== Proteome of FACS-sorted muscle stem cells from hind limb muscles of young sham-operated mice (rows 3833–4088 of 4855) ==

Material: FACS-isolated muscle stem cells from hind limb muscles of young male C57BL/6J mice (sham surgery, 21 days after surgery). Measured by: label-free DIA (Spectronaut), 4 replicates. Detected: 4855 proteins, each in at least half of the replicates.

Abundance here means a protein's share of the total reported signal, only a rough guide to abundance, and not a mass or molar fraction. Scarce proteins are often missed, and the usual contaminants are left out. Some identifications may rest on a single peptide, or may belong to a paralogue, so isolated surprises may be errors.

Ercc2 (General transcription and DNA repair factor IIH helicase subunit XPD): 16 ppm; Eif4e3 (Eukaryotic translation initiation factor 4E type 3): 16 ppm, found in 3 of 4; Plxdc1 (Plexin domain-containing protein 1): 16 ppm; Commd2 (COMM domain-containing protein 2): 16 ppm; Srek1 (Splicing regulatory glutamine/lysine-rich protein 1): 16 ppm; Uimc1 (BRCA1-A complex subunit RAP80): 16 ppm; Wdr37 (WD repeat-containing protein 37): 16 ppm; Msh6 (DNA mismatch repair protein Msh6): 16 ppm; Vamp7 (Vesicle-associated membrane protein 7): 16 ppm; Popdc1 (Popeye domain-containing protein 1): 16 ppm; Dgat1 (Diacylglycerol O-acyltransferase 1): 16 ppm; Gtf2e1 (General transcription factor IIE subunit 1): 16 ppm; Snx4 (Sorting nexin-4): 16 ppm; Gtf2a1 (Transcription initiation factor IIA subunit 1): 16 ppm; Bcs1l (Mitochondrial chaperone BCS1): 16 ppm; Golga7 (Golgin subfamily A member 7): 16 ppm; Uaca (Uveal autoantigen with coiled-coil domains and ankyrin repeats): 16 ppm; Mtmr1 (Phosphatidylinositol-3-phosphate phosphatase MTMR1): 16 ppm, found in 3 of 4; Ppie (Peptidyl-prolyl cis-trans isomerase E): 16 ppm; Zmym2 (Zinc finger MYM-type protein 2): 16 ppm; Acox1 (Peroxisomal acyl-coenzyme A oxidase 1): 16 ppm; Sin3b (Paired amphipathic helix protein Sin3b): 16 ppm; Cfap418 (Cilia- and flagella-associated protein 418): 16 ppm; Maff (Transcription factor MafF): 16 ppm; Sidt2 (SID1 transmembrane family member 2): 16 ppm; Ephx2 (Bifunctional epoxide hydrolase 2): 16 ppm; Acad10 (Acyl-CoA dehydrogenase family member 10): 16 ppm; Herc4 (Probable E3 ubiquitin-protein ligase HERC4): 16 ppm.
Scyl1 (N-terminal kinase-like protein): 16 ppm; Hspa13 (Heat shock 70 kDa protein 13): 16 ppm; Slc30a9 (Proton-coupled zinc antiporter SLC30A9, mitochondrial): 16 ppm; Rpap3 (RNA polymerase II-associated protein 3): 16 ppm; Sirt5 (NAD-dependent protein deacylase sirtuin-5, mitochondrial): 16 ppm; Cdc42bpa (Serine/threonine-protein kinase MRCK alpha): 16 ppm; Rnaseh2c (Ribonuclease H2 subunit C): 16 ppm; Pitpnc1 (Cytoplasmic phosphatidylinositol transfer protein 1): 16 ppm; Chd8 (Chromodomain-helicase-DNA-binding protein 8): 16 ppm; Bst2 (Bone marrow stromal antigen 2): 16 ppm; Trrap (Transformation/transcription domain-associated protein): 16 ppm; Polr1c (DNA-directed RNA polymerases I and III subunit RPAC1): 16 ppm; Ldah (Lipid droplet-associated hydrolase): 16 ppm; Sufu (Suppressor of fused homolog): 16 ppm; Ahcyl2 (Putative adenosylhomocysteinase 3): 16 ppm; Sms (Spermine synthase): 16 ppm, found in 3 of 4; Dtnb (Dystrobrevin beta): 16 ppm; Zfpl1 (Zinc finger protein-like 1): 16 ppm; Sh3d19 (SH3 domain-containing protein 19): 16 ppm; Zfyve21 (Zinc finger FYVE domain-containing protein 21): 16 ppm, found in 3 of 4; Ccdc9 (Coiled-coil domain-containing protein 9): 16 ppm; Abcb10 (ATP-binding cassette sub-family B member 10, mitochondrial): 16 ppm; Mrps34 (Small ribosomal subunit protein mS34): 16 ppm; Pdk3 ([Pyruvate dehydrogenase (acetyl-transferring)] kinase isozyme 3, mitochondrial): 16 ppm; Mrps2 (Small ribosomal subunit protein uS2m): 16 ppm; Khdrbs3 (KH domain-containing, RNA-binding, signal transduction-associated protein 3): 16 ppm; Rsrc1 (Serine/Arginine-related protein 53): 16 ppm; Cpne2 (Copine-2): 16 ppm.
Vkorc1l1 (Vitamin K epoxide reductase complex subunit 1-like protein 1): 16 ppm, found in 3 of 4; Bcl7a (B-cell CLL/lymphoma 7 protein family member A): 16 ppm; Akap8l (A-kinase anchor protein 8-like): 16 ppm; Mphosph10 (U3 small nucleolar ribonucleoprotein protein MPP10): 16 ppm; Exog (Nuclease EXOG, mitochondrial): 16 ppm; Mrpl19 (Large ribosomal subunit protein bL19m): 16 ppm; Lgalsl (Galectin-related protein): 16 ppm; Pgm2l1 (Glucose 1,6-bisphosphate synthase): 16 ppm; Cbx6 (Chromobox protein homolog 6): 16 ppm; Snap29 (Synaptosomal-associated protein 29): 16 ppm; Scrn2 (Secernin-2): 15 ppm; Acsl4 (Long-chain-fatty-acid--CoA ligase 4): 15 ppm; Os9 (Protein OS-9): 15 ppm, found in 3 of 4; Alg2 (Alpha-1,3/1,6-mannosyltransferase ALG2): 15 ppm; Plekha6 (Pleckstrin homology domain-containing family A member 6): 15 ppm; Wdr4 (tRNA (guanine-N(7)-)-methyltransferase non-catalytic subunit WDR4): 15 ppm; Irgq (Immunity-related GTPase family Q protein): 15 ppm; Ubr5 (E3 ubiquitin-protein ligase UBR5): 15 ppm; Pde4c (3',5'-cyclic-AMP phosphodiesterase 4C): 15 ppm; Fbxo3 (F-box only protein 3): 15 ppm; Dnajc7 (DnaJ homolog subfamily C member 7): 15 ppm; Lrrc40 (Leucine-rich repeat-containing protein 40): 15 ppm; Vrk2 (Serine/threonine-protein kinase VRK2): 15 ppm; Wdr33 (pre-mRNA 3' end processing protein WDR33): 15 ppm; Sowahc (Ankyrin repeat domain-containing protein SOWAHC): 15 ppm; Sh3kbp1 (SH3 domain-containing kinase-binding protein 1): 15 ppm; Aldh18a1 (Delta-1-pyrroline-5-carboxylate synthase): 15 ppm; Dock1 (Dedicator of cytokinesis protein 1): 15 ppm.
Mkrn2 (E3 ubiquitin-protein ligase makorin-2): 15 ppm; Ranbp10 (Ran-binding protein 10): 15 ppm; Mapkapk2 (MAP kinase-activated protein kinase 2): 15 ppm; Akt1s1 (Proline-rich AKT1 substrate 1): 15 ppm; Q922M7 (Ashwin): 15 ppm; Thbs4 (Thrombospondin-4): 15 ppm, found in 3 of 4; Gripap1 (GRIP1-associated protein 1): 15 ppm; Mapk12 (Mitogen-activated protein kinase 12): 15 ppm; Mdm1 (Nuclear protein MDM1): 15 ppm; Phrf1 (PHD and RING finger domain-containing protein 1): 15 ppm; Tanc2 (Protein TANC2): 15 ppm; Il1rap (Interleukin-1 receptor accessory protein): 15 ppm; Wac (WW domain-containing adapter protein with coiled-coil): 15 ppm; Fads2 (Acyl-CoA 6-desaturase): 15 ppm; Virma (Protein virilizer homolog): 15 ppm; Acsl5 (Long-chain-fatty-acid--CoA ligase 5): 15 ppm; Ece1 (Endothelin-converting enzyme 1): 15 ppm; Tatdn1 (Deoxyribonuclease TATDN1): 15 ppm; Map6 (Microtubule-associated protein 6): 15 ppm; Ston1 (Stonin-1): 15 ppm; Nabp2 (SOSS complex subunit B1): 15 ppm; Dnajb2 (DnaJ homolog subfamily B member 2): 15 ppm; Cwc22 (Pre-mRNA-splicing factor CWC22 homolog): 15 ppm; Llgl1 (Lethal(2) giant larvae protein homolog 1): 15 ppm; Nfya (Nuclear transcription factor Y subunit alpha): 15 ppm; Rab3gap2 (Rab3 GTPase-activating protein non-catalytic subunit): 15 ppm; Znf280c (Zinc finger protein 280C): 15 ppm; Ranbp9 (Ran-binding protein 9): 15 ppm.
Ptprz1 (Receptor-type tyrosine-protein phosphatase zeta): 15 ppm; Znf740 (Zinc finger protein 740): 15 ppm; Mgll (Monoglyceride lipase): 15 ppm; Actr5 (Actin-related protein 5): 15 ppm, found in 3 of 4; Arsg (Arylsulfatase G): 15 ppm; Cc2d1b (Coiled-coil and C2 domain-containing protein 1B): 15 ppm; Wnk1 (Serine/threonine-protein kinase WNK1): 15 ppm; Dtx4 (E3 ubiquitin-protein ligase DTX4): 15 ppm; Wdr77 (Methylosome protein WDR77): 15 ppm; Pik3ca (Phosphatidylinositol 4,5-bisphosphate 3-kinase catalytic subunit alpha isoform): 15 ppm; Mcm7 (DNA replication licensing factor MCM7): 15 ppm; Arhgap42 (Rho GTPase-activating protein 42): 15 ppm; Six1/Six2 (Homeobox protein SIX1): 15 ppm; Dnmt1 (DNA (cytosine-5)-methyltransferase 1): 15 ppm; Atg7 (Ubiquitin-like modifier-activating enzyme ATG7): 15 ppm; Fnbp4 (Formin-binding protein 4): 15 ppm; Fahd1 (Oxaloacetate tautomerase FAHD1, mitochondrial): 15 ppm; Mettl14 (N(6)-adenosine-methyltransferase non-catalytic subunit METTL14): 15 ppm; Triobp (TRIO and F-actin-binding protein): 15 ppm; Tnpo3 (Transportin-3): 15 ppm; Ppm1f (Protein phosphatase 1F): 15 ppm; Morc2a/Morc2b (ATPase MORC2A): 15 ppm; Cnot10 (CCR4-NOT transcription complex subunit 10): 15 ppm; Hspg2 (Basement membrane-specific heparan sulfate proteoglycan core protein): 15 ppm; Aspscr1 (Tether containing UBX domain for GLUT4): 15 ppm; Maip1 (m-AAA protease-interacting protein 1, mitochondrial): 15 ppm; Mrps35 (Small ribosomal subunit protein mS35): 15 ppm; Sbf1 (Myotubularin-related protein 5): 15 ppm.
Rfc3 (Replication factor C subunit 3): 15 ppm; Znf143 (Zinc finger protein 143): 15 ppm; Pitx3/Pitx1/Pitx2 (Pituitary homeobox 3): 15 ppm, found in 3 of 4; Myd88 (Myeloid differentiation primary response protein MyD88): 15 ppm; Cnn1 (Calponin-1): 15 ppm; Ep400 (E1A-binding protein p400): 15 ppm; Ccdc25 (Coiled-coil domain-containing protein 25): 15 ppm; Anapc2 (Anaphase-promoting complex subunit 2): 15 ppm, found in 3 of 4; Vmp1 (Vacuole membrane protein 1): 15 ppm; Tor1aip2 (Torsin-1A-interacting protein 2): 15 ppm; Rasl12 (Ras-like protein family member 12): 14 ppm; Bzw2 (eIF5-mimic protein 1): 14 ppm; Ubap2 (Ubiquitin-associated protein 2): 14 ppm; Pcyox1l (Prenylcysteine oxidase 1-like): 14 ppm; Clpb (Mitochondrial disaggregase): 14 ppm, found in 3 of 4; Pdcl (Phosducin-like protein): 14 ppm; Trim12a (Tripartite motif-containing protein 12A): 14 ppm; Tcf12 (Transcription factor 12): 14 ppm; Mrpl44 (Large ribosomal subunit protein mL44): 14 ppm, found in 3 of 4; Coil (Coilin): 14 ppm; Pnpla8 (Calcium-independent phospholipase A2-gamma): 14 ppm; Mrpl1 (Large ribosomal subunit protein uL1m): 14 ppm, found in 3 of 4; Bcl2l1 (Bcl-2-like protein 1): 14 ppm; Phf23 (PHD finger protein 23): 14 ppm, found in 3 of 4; Phf6 (PHD finger protein 6): 14 ppm; Icmt (Protein-S-isoprenylcysteine O-methyltransferase): 14 ppm; Cuedc1 (CUE domain-containing protein 1): 14 ppm; Zeb1 (Zinc finger E-box-binding homeobox 1): 14 ppm.
Selenoo (Protein adenylyltransferase SelO, mitochondrial): 14 ppm; Mrps11 (Small ribosomal subunit protein uS11m): 14 ppm; Dnaaf10 (Dynein axonemal assembly factor 10): 14 ppm; Coa6 (Cytochrome c oxidase assembly factor 6 homolog): 14 ppm, found in 3 of 4; Heatr3 (HEAT repeat-containing protein 3): 14 ppm; Alpl (Alkaline phosphatase, tissue-nonspecific isozyme): 14 ppm; Maf1 (Repressor of RNA polymerase III transcription MAF1 homolog): 14 ppm; Fitm1 (Fat storage-inducing transmembrane protein 1): 14 ppm, found in 3 of 4; Ube2o ((E3-independent) E2 ubiquitin-conjugating enzyme UBE2O): 14 ppm; Dynlt1 (Dynein light chain Tctex-type 1): 14 ppm; Hspa12b (Heat shock 70 kDa protein 12B): 14 ppm; Nsmce1 (Non-structural maintenance of chromosomes element 1 homolog): 14 ppm; Sars2 (Serine--tRNA ligase, mitochondrial): 14 ppm; Grwd1 (Glutamate-rich WD repeat-containing protein 1): 14 ppm; Dglucy (D-glutamate cyclase, mitochondrial): 14 ppm; Manbal (Protein MANBAL): 14 ppm; Coa3 (Cytochrome c oxidase assembly factor 3 homolog, mitochondrial): 14 ppm; Rfc1 (Replication factor C subunit 1): 14 ppm; Sult1a1 (Sulfotransferase 1A1): 14 ppm; Gng2 (Guanine nucleotide-binding protein G(I)/G(S)/G(O) subunit gamma-2): 14 ppm, found in 3 of 4; Cbfb (Core-binding factor subunit beta): 14 ppm; Sfswap (Splicing factor, suppressor of white-apricot homolog): 14 ppm; Tle5 (TLE family member 5): 14 ppm; Dapk2 (Death-associated protein kinase 2): 14 ppm; Trmt1l (tRNA (guanine(27)-N(2))-dimethyltransferase): 14 ppm; Cog7 (Conserved oligomeric Golgi complex subunit 7): 14 ppm; Itpr2 (Inositol 1,4,5-trisphosphate-gated calcium channel ITPR2): 14 ppm; Bet1 (BET1 homolog): 14 ppm.
Thumpd3 (tRNA (guanine(6)-N(2))-methyltransferase THUMP3): 14 ppm; Pik3r4 (Phosphoinositide 3-kinase regulatory subunit 4): 14 ppm; Arhgap12 (Rho GTPase-activating protein 12): 14 ppm, found in 3 of 4; Srpk2 (SRSF protein kinase 2): 14 ppm; Ufsp2 (Ufm1-specific protease 2): 14 ppm; Cog6 (Conserved oligomeric Golgi complex subunit 6): 14 ppm; Carnmt1 (Carnosine N-methyltransferase): 14 ppm; Mrps22 (Small ribosomal subunit protein mS22): 14 ppm; Slc38a10 (Solute carrier family 38 member 10): 14 ppm; Maged1 (Melanoma-associated antigen D1): 14 ppm; Csrp3 (Cysteine and glycine-rich protein 3): 14 ppm; Naa25 (N-alpha-acetyltransferase 25, NatB auxiliary subunit): 14 ppm; Top3b (DNA topoisomerase 3-beta-1): 14 ppm; Nck2 (Cytoplasmic protein NCK2): 14 ppm; Pkp1 (Plakophilin-1): 14 ppm; Reep6 (Receptor expression-enhancing protein 6): 14 ppm; Mrpl46 (Large ribosomal subunit protein mL46): 14 ppm; Plcg1 (1-phosphatidylinositol 4,5-bisphosphate phosphodiesterase gamma-1): 14 ppm; Fbxo28 (F-box only protein 28): 14 ppm; Pard3b (Partitioning defective 3 homolog B): 14 ppm; Commd6 (COMM domain-containing protein 6): 14 ppm; Trmt10a (tRNA methyltransferase 10 homolog A): 14 ppm, found in 3 of 4; Mettl16 (RNA N(6)-adenosine-methyltransferase METTL16): 14 ppm; Ints14 (Integrator complex subunit 14): 14 ppm; Jun (Transcription factor Jun): 14 ppm; Eif2ak2 (Interferon-induced, double-stranded RNA-activated protein kinase): 14 ppm; Mff (Mitochondrial fission factor): 14 ppm; Ngdn (Neuroguidin): 14 ppm.
Ddx3y (ATP-dependent RNA helicase DDX3Y): 14 ppm; Ubl7 (Ubiquitin-like protein 7): 14 ppm; Las1l (Ribosomal biogenesis protein LAS1L): 14 ppm; Prpf40b (Pre-mRNA-processing factor 40 homolog B): 14 ppm; Timm29 (Mitochondrial import inner membrane translocase subunit Tim29): 14 ppm; Ctu2 (Cytoplasmic tRNA 2-thiolation protein 2): 14 ppm; Fahd2a (Oxaloacetate tautomerase Fahd2a, mitochondrial): 14 ppm; Dock11 (Dedicator of cytokinesis protein 11): 14 ppm; Ccdc43 (Coiled-coil domain-containing protein 43): 14 ppm; Irf2 (Interferon regulatory factor 2): 14 ppm, found in 3 of 4; Mblac2 (Acyl-coenzyme A thioesterase MBLAC2): 14 ppm; Anapc1 (Anaphase-promoting complex subunit 1): 14 ppm; Abca9 (ATP-binding cassette sub-family A member 9): 14 ppm; Uqcc2 (Ubiquinol-cytochrome c reductase complex assembly factor 2): 14 ppm; Prrc2b (Protein PRRC2B): 14 ppm; Znf346 (Zinc finger protein 346): 14 ppm; Septin5 (Septin-5): 14 ppm; Irgm1 (Immunity-related GTPase family M protein 1): 14 ppm; Scyl2 (SCY1-like protein 2): 14 ppm; Sumf1 (Formylglycine-generating enzyme): 14 ppm; Mrps24 (Small ribosomal subunit protein uS3m): 14 ppm; Abcf3 (ATP-binding cassette sub-family F member 3): 13 ppm; Atp6v1c1 (V-type proton ATPase subunit C 1): 13 ppm; Vma22 (Vacuolar ATPase assembly protein VMA22): 13 ppm; Uqcc3 (Ubiquinol-cytochrome-c reductase complex assembly factor 3): 13 ppm; Sdad1 (Protein SDA1 homolog): 13 ppm; Acaca (Acetyl-CoA carboxylase 1): 13 ppm; Arsa (Arylsulfatase A): 13 ppm.
Gpx3 (Glutathione peroxidase 3): 13 ppm; Hycc1 (Hyccin): 13 ppm; Pex14 (Peroxisomal membrane protein PEX14): 13 ppm; Zmynd11 (Zinc finger MYND domain-containing protein 11): 13 ppm.